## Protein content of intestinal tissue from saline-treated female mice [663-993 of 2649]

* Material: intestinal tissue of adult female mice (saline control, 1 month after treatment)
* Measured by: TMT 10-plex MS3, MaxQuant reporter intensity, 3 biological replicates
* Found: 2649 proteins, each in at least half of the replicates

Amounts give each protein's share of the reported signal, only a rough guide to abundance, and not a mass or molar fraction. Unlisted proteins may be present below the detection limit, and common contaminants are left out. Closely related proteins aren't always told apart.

663. Fn1 (Fibronectin)  220 ppm
664. Copb1 (Coatomer subunit beta)  220 ppm
665. Samhd1 (Deoxynucleoside triphosphate triphosphohydrolase SAMHD1)  220 ppm
666. Hadha (Trifunctional enzyme subunit alpha, mitochondrial)  220 ppm
667. Gucy2c (Guanylyl cyclase C)  220 ppm
668. Upf1 (Regulator of nonsense transcripts 1)  220 ppm
669. Tspan8 (Tetraspanin-8)  220 ppm
670. Ezr (Ezrin)  220 ppm
671. Hnrnpul1 (Heterogeneous nuclear ribonucleoprotein U-like protein 1)  220 ppm
672. Npepps (Puromycin-sensitive aminopeptidase)  210 ppm
673. Fbp2 (Fructose-1,6-bisphosphatase isozyme 2)  210 ppm
674. Gns (N-acetylglucosamine-6-sulfatase)  210 ppm
675. Isoc2a (Isochorismatase domain-containing protein 2A)  210 ppm
676. Rps11 (Small ribosomal subunit protein uS17)  210 ppm
677. U2af2 (Splicing factor U2AF 65 kDa subunit)  210 ppm
678. Cd36 (Platelet glycoprotein 4)  210 ppm
679. Actg2/Actc1/Acta2/… (Actin, gamma-enteric smooth muscle)  210 ppm
680. Tmed7 (Transmembrane emp24 domain-containing protein 7)  210 ppm
681. Alad (Delta-aminolevulinic acid dehydratase)  210 ppm
682. Ckm (Creatine kinase M-type)  210 ppm
683. Dsg2 (Desmoglein-2)  210 ppm
684. Lpcat3 (Lysophospholipid acyltransferase 5)  210 ppm
685. Rpl9 (Large ribosomal subunit protein uL6)  210 ppm
686. Eprs1 (Bifunctional glutamate/proline--tRNA ligase)  200 ppm
687. H2-T3 (H-2 class I histocompatibility antigen, TLA(B) alpha chain)  200 ppm
688. Cyp2c66 (unspecific monooxygenase)  200 ppm
689. Psme1 (Proteasome activator complex subunit 1)  200 ppm
690. Snrpg (Small nuclear ribonucleoprotein G)  200 ppm
691. Sh3bgrl3 (SH3 domain-binding glutamic acid-rich-like protein 3)  200 ppm
692. Nid1 (Nidogen-1)  200 ppm
693. Cox5a (Cytochrome c oxidase subunit 5A, mitochondrial)  200 ppm
694. Serpinb9 (Leukocyte elastase inhibitor)  200 ppm
695. Serpinf2 (Alpha-2-antiplasmin)  200 ppm
696. Esyt1 (Extended synaptotagmin-1)  200 ppm
697. Clca4a (Calcium-activated chloride channel regulator 4A)  200 ppm
698. S100a13 (Protein S100-A13)  190 ppm
699. Lamp2 (Lysosome-associated membrane glycoprotein 2)  190 ppm
700. Gp2 (Pancreatic secretory granule membrane major glycoprotein GP2)  190 ppm
701. Pdhb (Pyruvate dehydrogenase E1 component subunit beta, mitochondrial)  190 ppm
702. Smpdl3b (Acid sphingomyelinase-like phosphodiesterase 3b)  190 ppm
703. Eef1d (Elongation factor 1-delta)  190 ppm
704. Ppid (Peptidyl-prolyl cis-trans isomerase D)  190 ppm
705. Igf2r (Cation-independent mannose-6-phosphate receptor)  190 ppm
706. Epb41l3 (Band 4.1-like protein 3)  190 ppm
707. Itgav (Integrin alpha-V)  190 ppm
708. Txnrd2 (Thioredoxin reductase 2, mitochondrial)  190 ppm
709. Gfm1 (Elongation factor G, mitochondrial)  190 ppm
710. Cp (Ceruloplasmin)  190 ppm
711. Gna11 (Guanine nucleotide-binding protein subunit alpha-11)  190 ppm
712. Gpd1 (Glycerol-3-phosphate dehydrogenase [NAD(+)], cytoplasmic)  190 ppm
713. Oxct1 (Succinyl-CoA:3-ketoacid coenzyme A transferase 1, mitochondrial)  190 ppm
714. Retsat (All-trans-retinol 13,14-reductase)  190 ppm
715. Lgals1 (Galectin-1)  190 ppm
716. Ppp1ca (Serine/threonine-protein phosphatase PP1-alpha catalytic subunit)  190 ppm
717. Cox6c (Cytochrome c oxidase subunit 6C)  190 ppm
718. Synj2bp (Synaptojanin-2-binding protein)  190 ppm
719. Eml2 (Echinoderm microtubule-associated protein-like 2)  190 ppm
720. Ap2m1 (AP-2 complex subunit mu)  190 ppm
721. Pccb (Propionyl-CoA carboxylase beta chain, mitochondrial)  190 ppm
722. Ran/Rasl2-9 (GTP-binding nuclear protein Ran)  190 ppm
723. Mtpn (Myotrophin)  180 ppm, detected in 2 of 3
724. Plxnb2 (Plexin-B2)  180 ppm
725. Rpia (Ribose-5-phosphate isomerase)  180 ppm
726. Rps6 (Small ribosomal subunit protein eS6)  180 ppm
727. Scarb2 (Lysosome membrane protein 2)  180 ppm
728. Col14a1 (Collagen alpha-1(XIV) chain)  180 ppm
729. Plaa (Phospholipase A-2-activating protein)  180 ppm
730. Hpgd (15-hydroxyprostaglandin dehydrogenase [NAD(+)])  180 ppm
731. Abat (4-aminobutyrate aminotransferase, mitochondrial)  180 ppm
732. Ctsa (Lysosomal protective protein)  180 ppm
733. Prkca (Protein kinase C alpha type)  180 ppm
734. Fmo5 (Flavin-containing monooxygenase 5)  180 ppm
735. Shmt1 (Serine hydroxymethyltransferase, cytosolic)  180 ppm
736. Rtcb (RNA-splicing ligase RtcB homolog)  180 ppm
737. Sfn (14-3-3 protein sigma)  180 ppm
738. Lama5 (Laminin subunit alpha-5)  180 ppm
739. Btnl2 (Butyrophilin-like protein 2)  180 ppm
740. Idh3b (Isocitrate dehydrogenase)  180 ppm
741. Dhrs1 (Dehydrogenase/reductase SDR family member 1)  180 ppm
742. Tmed10 (Transmembrane emp24 domain-containing protein 10)  180 ppm
743. Dnajb11 (DnaJ homolog subfamily B member 11)  180 ppm
744. Fgg (Fibrinogen gamma chain)  180 ppm
745. Aldh18a1 (Delta-1-pyrroline-5-carboxylate synthase)  180 ppm
746. Pdxk (Pyridoxal kinase)  180 ppm
747. Hsd17b6 (17-beta-hydroxysteroid dehydrogenase type 6)  180 ppm
748. Acad11 (Acyl-CoA dehydrogenase family member 11)  180 ppm
749. Alcam (CD166 antigen)  180 ppm
750. Mmut (Methylmalonyl-CoA mutase, mitochondrial)  180 ppm
751. H2-Ab1 (H-2 class II histocompatibility antigen, A beta chain)  170 ppm
752. Ndufa5 (NADH dehydrogenase [ubiquinone] 1 alpha subcomplex subunit 5)  170 ppm
753. Hsp90aa1 (Heat shock protein HSP 90-alpha)  170 ppm
754. Gnb2 (Guanine nucleotide-binding protein G(I)/G(S)/G(T) subunit beta-2)  170 ppm
755. Gde1 (Glycerophosphodiester phosphodiesterase 1)  170 ppm
756. Ctsc (Dipeptidyl peptidase 1)  170 ppm
757. Mug1/Mug2 (Murinoglobulin-1)  170 ppm
758. Eif3b (Eukaryotic translation initiation factor 3 subunit B)  170 ppm
759. Anp32e (Acidic leucine-rich nuclear phosphoprotein 32 family member E)  170 ppm
760. Skp1 (S-phase kinase-associated protein 1)  170 ppm
761. Rpl7a (Large ribosomal subunit protein eL8)  170 ppm
762. Capns1/Capns2 (Calpain small subunit 1)  170 ppm
763. Cct6a (T-complex protein 1 subunit zeta)  170 ppm
764. Hmbs (Porphobilinogen deaminase)  170 ppm
765. Aamdc (Mth938 domain-containing protein)  170 ppm
766. Amacr (Alpha-methylacyl-CoA racemase)  170 ppm
767. Naca (Nascent polypeptide-associated complex subunit alpha)  170 ppm
768. Vbp1 (Prefoldin subunit 3)  170 ppm
769. Dnaja2 (DnaJ homolog subfamily A member 2)  170 ppm
770. Cct7 (T-complex protein 1 subunit eta)  170 ppm
771. Kctd12 (BTB/POZ domain-containing protein KCTD12)  170 ppm
772. Nqo2 (Ribosyldihydronicotinamide dehydrogenase [quinone])  170 ppm
773. Dhx9 (ATP-dependent RNA helicase A)  170 ppm
774. Aars1 (Alanine--tRNA ligase, cytoplasmic)  170 ppm
775. Rpn2 (Dolichyl-diphosphooligosaccharide--protein glycosyltransferase subunit 2)  160 ppm
776. Nt5c (5'(3')-deoxyribonucleotidase, cytosolic type)  160 ppm
777. Cdhr5 (Cadherin-related family member 5)  160 ppm
778. Hagh (Hydroxyacylglutathione hydrolase, mitochondrial)  160 ppm
779. Nherf1 (Na(+)/H(+) exchange regulatory cofactor NHE-RF1)  160 ppm
780. Pafah1b1 (Platelet-activating factor acetylhydrolase IB subunit beta)  160 ppm
781. Dlg1 (Disks large homolog 1)  160 ppm
782. Clic1 (Chloride intracellular channel protein 1)  160 ppm
783. Yars1 (Tyrosine--tRNA ligase, cytoplasmic)  160 ppm
784. Septin2 (Septin-2)  160 ppm
785. Lrpprc (Leucine-rich PPR motif-containing protein, mitochondrial)  160 ppm
786. Gspt1/Gspt2 (Eukaryotic peptide chain release factor GTP-binding subunit ERF3A)  160 ppm
787. Bco2 (Carotenoid-cleaving dioxygenase, mitochondrial)  160 ppm
788. Sec24c (SEC24 homolog C, COPII coat complex component)  160 ppm
789. Apoh (Beta-2-glycoprotein 1)  160 ppm
790. Galnt7 (N-acetylgalactosaminyltransferase 7)  160 ppm
791. Man1a1 (Mannosyl-oligosaccharide 1,2-alpha-mannosidase IA)  160 ppm
792. Anxa2 (Annexin A2)  160 ppm
793. Palld (Palladin)  160 ppm
794. Csde1 (Cold shock domain-containing protein E1)  160 ppm
795. Nit1 (Deaminated glutathione amidase)  160 ppm
796. Metap1 (Methionine aminopeptidase 1)  160 ppm
797. Ctsh (Pro-cathepsin H)  160 ppm
798. Rpl15 (Large ribosomal subunit protein eL15)  160 ppm
799. Nif3l1 (NIF3-like protein 1)  160 ppm
800. Akr1b10 (aldose reductase)  160 ppm
801. Lypla1 (Acyl-protein thioesterase 1)  160 ppm
802. Ces1 (Liver carboxylesterase 1)  160 ppm
803. Ppih (Peptidyl-prolyl cis-trans isomerase H)  160 ppm
804. Pnpt1 (Polyribonucleotide nucleotidyltransferase 1, mitochondrial)  160 ppm
805. Aspa (Aspartoacylase)  160 ppm
806. Lgals9 (Galectin-9)  160 ppm
807. Tial1 (Nucleolysin TIAR)  160 ppm
808. Pura (Transcriptional activator protein Pur-alpha)  150 ppm
809. Lmnb2 (Lamin-B2)  150 ppm
810. Rab2a/Rab2b (Ras-related protein Rab-2A)  150 ppm
811. Rcc2 (Protein RCC2)  150 ppm
812. Col6a4 (Collagen alpha-4(VI) chain)  150 ppm
813. Nrdc (Nardilysin)  150 ppm
814. Pabpc1 (Polyadenylate-binding protein 1)  150 ppm
815. Rab10 (Ras-related protein Rab-10)  150 ppm
816. Amdhd2 (N-acetylglucosamine-6-phosphate deacetylase)  150 ppm
817. Ptges2 (Prostaglandin E synthase 2)  150 ppm
818. Ermp1 (Endoplasmic reticulum metallopeptidase 1)  150 ppm
819. Nans (N-acetylneuraminate-9-phosphate synthase)  150 ppm
820. Rpl5 (Large ribosomal subunit protein uL18)  150 ppm
821. Psmb8 (Proteasome subunit beta type-8)  150 ppm
822. Mthfd1 (C-1-tetrahydrofolate synthase, cytoplasmic)  150 ppm
823. Nsf (Vesicle-fusing ATPase)  150 ppm
824. Tmlhe (Trimethyllysine dioxygenase, mitochondrial)  150 ppm
825. Snrnp200 (U5 small nuclear ribonucleoprotein 200 kDa helicase)  150 ppm
826. Cox4i1 (Cytochrome c oxidase subunit 4 isoform 1, mitochondrial)  150 ppm
827. Wdr5 (WD repeat-containing protein 5)  150 ppm
828. Arhgdib (Rho GDP-dissociation inhibitor 2)  150 ppm
829. Pfn2 (Profilin-2)  150 ppm
830. Hexa (Beta-hexosaminidase subunit alpha)  150 ppm
831. Rab14 (Ras-related protein Rab-14)  150 ppm
832. Cluh (Clustered mitochondria protein homolog)  150 ppm
833. Rpsa (Small ribosomal subunit protein uS2)  150 ppm
834. Mecr (Enoyl-[acyl-carrier-protein] reductase, mitochondrial)  150 ppm
835. Xrn2 (5'-3' exoribonuclease 2)  150 ppm
836. Nipsnap3b (Protein NipSnap homolog 3B)  150 ppm
837. Ralb (Ras-related protein Ral-B)  150 ppm
838. Spint1 (Kunitz-type protease inhibitor 1)  140 ppm
839. Apoa4 (Apolipoprotein A-IV)  140 ppm
840. L1cam (Neural cell adhesion molecule L1)  140 ppm
841. Rps17 (Small ribosomal subunit protein eS17)  140 ppm
842. Rpl36a (Large ribosomal subunit protein eL42)  140 ppm
843. Ppp2r2a (Serine/threonine-protein phosphatase 2A 55 kDa regulatory subunit B alpha isoform)  140 ppm
844. Ldhb (L-lactate dehydrogenase B chain)  140 ppm
845. Fga (Fibrinogen alpha chain)  140 ppm
846. Hist1h2bp/H2bc12/H2bc3/… (Histone H2B type 1-P)  140 ppm
847. Mpi (Mannose-6-phosphate isomerase)  140 ppm
848. Slc27a4 (Long-chain fatty acid transport protein 4)  140 ppm
849. Ewsr1 (RNA-binding protein EWS)  140 ppm
850. Slc2a2 (Solute carrier family 2, facilitated glucose transporter member 2)  140 ppm
851. Ppp2r1a (Serine/threonine-protein phosphatase 2A 65 kDa regulatory subunit A alpha isoform)  140 ppm
852. Septin7 (Septin-7)  140 ppm
853. Cbr1 (Carbonyl reductase [NADPH] 1)  140 ppm
854. Caprin1 (Caprin-1)  140 ppm
855. Tubb5/Tubb2b/Tubb2a (Tubulin beta-5 chain)  140 ppm
856. Fis1 (Mitochondrial fission 1 protein)  140 ppm
857. Dbt (Lipoamide acyltransferase component of branched-chain alpha-keto acid dehydrogenase complex, mitochondrial)  140 ppm
858. Gale (UDP-glucose 4-epimerase)  140 ppm
859. Aprt (Adenine phosphoribosyltransferase)  140 ppm
860. Ilf2 (Interleukin enhancer-binding factor 2)  140 ppm
861. H2-K1/H2-D1 (H-2 class I histocompatibility antigen, K-B alpha chain)  140 ppm
862. Cap2 (Adenylyl cyclase-associated protein 2)  140 ppm
863. Acot4 (Peroxisomal succinyl-coenzyme A thioesterase)  140 ppm
864. Puf60 (Poly(U)-binding-splicing factor PUF60)  140 ppm
865. Suclg1 (Succinate--CoA ligase [ADP/GDP-forming] subunit alpha, mitochondrial)  140 ppm
866. Sephs2 (Selenide, water dikinase 2)  140 ppm
867. Rpl13a (Large ribosomal subunit protein uL13)  140 ppm
868. Tmed4 (Transmembrane emp24 domain-containing protein 4)  140 ppm
869. Arpc3 (Actin-related protein 2/3 complex subunit 3)  140 ppm, detected in 2 of 3
870. Aldh1a7 (Aldehyde dehydrogenase, cytosolic 1)  140 ppm
871. Xpo1 (Exportin-1)  140 ppm
872. Rpl23 (Large ribosomal subunit protein uL14)  140 ppm
873. Myo1d (Unconventional myosin-Id)  140 ppm
874. Pdlim5 (PDZ and LIM domain protein 5)  140 ppm
875. Aldh1a3 (Retinaldehyde dehydrogenase 3)  140 ppm
876. Cct5 (T-complex protein 1 subunit epsilon)  130 ppm
877. Htatip2 (Protein HTATIP2)  130 ppm
878. Hnrnpa2b1 (Heterogeneous nuclear ribonucleoproteins A2/B1)  130 ppm
879. Itgb2 (Integrin beta-2)  130 ppm
880. Smu1 (WD40 repeat-containing protein SMU1)  130 ppm
881. Scgb1b2 (ABPA2)  130 ppm
882. Gmppb (Mannose-1-phosphate guanylyltransferase catalytic subunit beta)  130 ppm
883. Ppp1r7 (Protein phosphatase 1 regulatory subunit 7)  130 ppm
884. Sardh (Sarcosine dehydrogenase, mitochondrial)  130 ppm
885. Arl1 (ADP-ribosylation factor-like protein 1)  130 ppm
886. Nono (Non-POU domain-containing octamer-binding protein)  130 ppm
887. Ehd1 (EH domain-containing protein 1)  130 ppm
888. Kiaa0319l (Dyslexia-associated protein KIAA0319-like protein)  130 ppm
889. Ly75 (Lymphocyte antigen 75)  130 ppm
890. Tmed2 (Transmembrane emp24 domain-containing protein 2)  130 ppm
891. Prkcd (Protein kinase C delta type)  130 ppm
892. Rps12 (Small ribosomal subunit protein eS12)  130 ppm
893. Tsn (Translin)  130 ppm
894. Vapb (Vesicle-associated membrane protein-associated protein B)  130 ppm
895. Rbbp4 (Histone-binding protein RBBP4)  130 ppm
896. Ppif (Peptidyl-prolyl cis-trans isomerase F, mitochondrial)  130 ppm
897. Pfdn6 (Prefoldin subunit 6)  130 ppm
898. Dcps (m7GpppX diphosphatase)  130 ppm
899. Eif4g1 (Eukaryotic translation initiation factor 4 gamma 1)  130 ppm
900. Pgrmc1 (Membrane-associated progesterone receptor component 1)  130 ppm
901. Ncam1 (Neural cell adhesion molecule 1)  130 ppm
902. Rps24 (Small ribosomal subunit protein eS24)  130 ppm
903. Bri3bp (BRI3-binding protein)  120 ppm
904. Apoc1 (Apolipoprotein C-I)  120 ppm
905. Acot2 (Acyl-coenzyme A thioesterase 2, mitochondrial)  120 ppm
906. Lsm6 (U6 snRNA-associated Sm-like protein LSm6)  120 ppm
907. Ndufb5 (NADH dehydrogenase [ubiquinone] 1 beta subcomplex subunit 5, mitochondrial)  120 ppm
908. Mat2a (S-adenosylmethionine synthase isoform type-2)  120 ppm
909. Rpl22 (Large ribosomal subunit protein eL22)  120 ppm
910. Cstb (Cystatin-B)  120 ppm
911. Plrg1 (Pleiotropic regulator 1)  120 ppm
912. Ppp3r1 (Calcineurin subunit B type 1)  120 ppm
913. Rpa1 (Replication protein A 70 kDa DNA-binding subunit)  120 ppm
914. Gpx2 (Glutathione peroxidase 2)  120 ppm
915. Nid2 (Nidogen-2)  120 ppm
916. Slc25a10 (Mitochondrial dicarboxylate carrier)  120 ppm
917. Col6a1 (Collagen alpha-1(VI) chain)  120 ppm
918. Rap1a (Ras-related protein Rap-1A)  120 ppm
919. Ncstn (Nicastrin)  120 ppm
920. Grb2 (Growth factor receptor-bound protein 2)  120 ppm
921. Rpl21 (Large ribosomal subunit protein eL21)  120 ppm
922. Idi1 (Isopentenyl-diphosphate Delta-isomerase 1)  120 ppm
923. Gba1 (Lysosomal acid glucosylceramidase)  120 ppm
924. Crat (Carnitine O-acetyltransferase)  120 ppm
925. Scrn2 (Secernin-2)  120 ppm
926. Phpt1 (14 kDa phosphohistidine phosphatase)  120 ppm
927. Susd2 (Sushi domain-containing protein 2)  120 ppm
928. Paox (Peroxisomal N(1)-acetyl-spermine/spermidine oxidase)  120 ppm
929. Bub3 (Mitotic checkpoint protein BUB3)  120 ppm
930. Chkb (Choline/ethanolamine kinase)  120 ppm
931. Sdf2l1 (Stromal cell-derived factor 2-like protein 1)  120 ppm
932. Rps3a (Small ribosomal subunit protein eS1)  120 ppm
933. Lsm8 (U6 snRNA-associated Sm-like protein LSm8)  120 ppm
934. Mtnd4 (NADH-ubiquinone oxidoreductase chain 4)  120 ppm
935. Nectin2 (Nectin-2)  120 ppm
936. Trip10 (Cdc42-interacting protein 4)  120 ppm
937. Igkv6-17 (Immunoglobulin kappa chain variable 6-17)  120 ppm
938. Manba (Beta-mannosidase)  120 ppm
939. Col12a1 (Collagen alpha-1(XII) chain)  120 ppm
940. Lims1 (LIM and senescent cell antigen-like-containing domain protein 1)  120 ppm
941. Casp1 (Caspase-1)  120 ppm
942. Pxn (Paxillin)  110 ppm
943. Pmpca (Mitochondrial-processing peptidase subunit alpha)  110 ppm
944. Atp5pb (ATP synthase peripheral stalk subunit b, mitochondrial)  110 ppm
945. Metap2 (Methionine aminopeptidase 2)  110 ppm
946. Cacybp (Calcyclin-binding protein)  110 ppm
947. Fahd2a (Oxaloacetate tautomerase Fahd2a, mitochondrial)  110 ppm
948. Pdha1 (Pyruvate dehydrogenase E1 component subunit alpha, somatic form, mitochondrial)  110 ppm
949. Cct4 (T-complex protein 1 subunit delta)  110 ppm
950. Csnk2a1 (Casein kinase II subunit alpha)  110 ppm
951. Fkbp1a (Peptidyl-prolyl cis-trans isomerase FKBP1A)  110 ppm
952. Npepl1 (Probable aminopeptidase NPEPL1)  110 ppm
953. Vars1 (Valine--tRNA ligase)  110 ppm
954. Adam10 (Disintegrin and metalloproteinase domain-containing protein 10)  110 ppm
955. Mdp1 (Magnesium-dependent phosphatase 1)  110 ppm
956. Cubn (Cubilin)  110 ppm
957. Idh3a (Isocitrate dehydrogenase [NAD] subunit alpha, mitochondrial)  110 ppm
958. Reep6 (Receptor expression-enhancing protein 6)  110 ppm
959. Rab1b (Ras-related protein Rab-1B)  110 ppm
960. Cbx3 (Chromobox protein homolog 3)  110 ppm
961. Pafah1b3 (Platelet-activating factor acetylhydrolase IB subunit alpha1)  110 ppm
962. Coro1a (Coronin-1A)  110 ppm
963. Ctss (Cathepsin S)  110 ppm
964. Banf1 (Barrier-to-autointegration factor)  110 ppm
965. Sf3a1 (Splicing factor 3A subunit 1)  110 ppm
966. B4galnt2 (Beta-1,4 N-acetylgalactosaminyltransferase 2)  110 ppm
967. Kng1 (Kininogen-1)  110 ppm
968. Ppp3ca (Protein phosphatase 3 catalytic subunit alpha)  110 ppm
969. Kyat1 (Kynurenine--oxoglutarate transaminase 1)  110 ppm
970. Reep5 (Receptor expression-enhancing protein 5)  110 ppm
971. Eno3 (Beta-enolase)  110 ppm
972. Smarca5 (SWI/SNF-related matrix-associated actin-dependent regulator of chromatin subfamily A member 5)  110 ppm
973. Hnrnpa0 (Heterogeneous nuclear ribonucleoprotein A0)  110 ppm
974. Slc25a13 (Electrogenic aspartate/glutamate antiporter SLC25A13, mitochondrial)  110 ppm
975. Ugt1a7 (UDP-glucuronosyltransferase 1A7)  110 ppm
976. Rpl28 (Large ribosomal subunit protein eL28)  110 ppm
977. Tufm (Elongation factor Tu, mitochondrial)  110 ppm
978. Stt3b (Dolichyl-diphosphooligosaccharide--protein glycosyltransferase subunit STT3B)  110 ppm
979. Mtco2 (Cytochrome c oxidase subunit 2)  110 ppm
980. Anxa6 (Annexin A6)  110 ppm
981. Rps18 (Small ribosomal subunit protein uS13)  110 ppm
982. Eml4 (Echinoderm microtubule-associated protein-like 4)  110 ppm
983. Sec61a1/Sec61a2 (Protein transport protein Sec61 subunit alpha isoform 1)  110 ppm
984. Snrpa (U1 small nuclear ribonucleoprotein A)  110 ppm
985. Pcna (Proliferating cell nuclear antigen)  110 ppm
986. M6pr (Cation-dependent mannose-6-phosphate receptor)  110 ppm
987. Rbp1 (Retinol-binding protein 1)  110 ppm
988. Rps4x (Small ribosomal subunit protein eS4)  110 ppm
989. B2m (Beta-2-microglobulin)  110 ppm
990. Dera (Deoxyribose-phosphate aldolase)  110 ppm
991. Hnrnpk (Heterogeneous nuclear ribonucleoprotein K)  110 ppm
992. Acly (ATP-citrate synthase)  100 ppm
993. Plvap (Plasmalemma vesicle-associated protein)  100 ppm